cah-5, Putative carbonic anhydrase 5, Caenorhabditis elegans

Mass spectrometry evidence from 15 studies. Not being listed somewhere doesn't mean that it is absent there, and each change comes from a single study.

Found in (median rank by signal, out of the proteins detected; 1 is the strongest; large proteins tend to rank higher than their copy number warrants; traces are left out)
• intestine [no. 600 of 1800 (1 study)]
• L4 larva [no. 1400 of 6000 (1 study)]
• whole body [no. 1700 of 5300 (4 studies, 1300 to 2100)]
• whole animal [no. 2100 of 5500 (2 studies, 1600 to 2600)]
• whole organism [no. 2100 of 4000 (4 studies, 1600 to 2300)]
• young adult [no. 2400 of 5200 (2 studies, 2100 to 2800)]

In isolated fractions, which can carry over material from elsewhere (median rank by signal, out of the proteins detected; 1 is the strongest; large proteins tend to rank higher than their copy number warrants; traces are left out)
• L4 larva, mitochondria [no. 820 of 5900 (1 study)]

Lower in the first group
• adult day 10 vs adult day 5 — single whole adult Caenorhabditis elegans worms — 1.6x (n=10)
• day 5 vs day 1 of adulthood, wild type — whole adult C. elegans worms — 1.8x (n=4)

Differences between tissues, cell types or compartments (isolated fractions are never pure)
• gonad vs intestine, tissue pooled from five worms — Caenorhabditis elegans — quantified only in intestine, 5 worms (n=4)
• gonad vs intestine — Caenorhabditis elegans — quantified only in intestine (n=3)